# Danio rerio dnaja2 (DnaJ (Hsp40) homolog, subfamily A, member 2)

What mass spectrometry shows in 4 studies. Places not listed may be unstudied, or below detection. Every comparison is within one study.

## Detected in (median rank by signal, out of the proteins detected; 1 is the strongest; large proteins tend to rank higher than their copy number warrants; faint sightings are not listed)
• ventricle  #940 of 5000 (1 study)
• larva  #1100 of 6000 (1 study)
• atrium  #1100 of 5300 (1 study)
• embryo  #1300 of 7700 (1 study)
• larval trunk  #1200 of 5700 (1 study)